**TGGT1_206690 – glideosome-associated protein with multiple-membrane spans GAPM2B, Toxoplasma gondii [A0A125YVU7]**

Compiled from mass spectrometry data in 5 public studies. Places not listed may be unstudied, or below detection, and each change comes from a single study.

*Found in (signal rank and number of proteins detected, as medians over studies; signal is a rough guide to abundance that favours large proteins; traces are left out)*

tachyzoites | no. 1100 of 4400 (3 studies, 860 to 1800)
cultured cells | no. 960 of 2600 (1 study)

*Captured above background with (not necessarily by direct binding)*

TgTEP-TurboID vs wild type, 30 min biotin — streptavidin pull-downs of biotinylated proteins from Toxoplasma gondii RH tachyzoites — 11× (n=3)